== Igkv1-117 (Immunoglobulin kappa variable 1-117), Mus musculus ==

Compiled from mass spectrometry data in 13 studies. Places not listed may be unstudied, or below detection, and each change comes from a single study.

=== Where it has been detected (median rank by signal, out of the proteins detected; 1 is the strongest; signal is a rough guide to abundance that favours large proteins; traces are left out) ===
bronchoalveolar lavage fluid; #91 of 180 (1 study)
blood plasma; #270 of 1100 (3 studies, 190 to 600)
cecal submucosal edema; #1000 of 2100 (1 study)
intestinal epithelial cells; #1900 of 7300 (1 study)
stomach; #2200 of 7700 (1 study)
pancreas; #3800 of 7900 (1 study)
kidney; #4000 of 6800 (1 study)
kidney glomerulus; #6100 of 8800 (1 study)

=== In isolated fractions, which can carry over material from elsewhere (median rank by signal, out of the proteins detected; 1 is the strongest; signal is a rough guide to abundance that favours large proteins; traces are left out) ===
feces, extracellular proteins (Mus musculus with microbial community); #76 of 370 (1 study)

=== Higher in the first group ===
aorta of Ldlr-deficient mice | high-fat diet vs regular chow diet, 6 months | 3.4-fold (n=4)
isolated glomeruli from kidneys of mice | nephrin immunization vs PBS control | 2.3-fold (n=6)
pancreas of mice | cerulein-induced acute pancreatitis vs sham | 2.8-fold (n=6)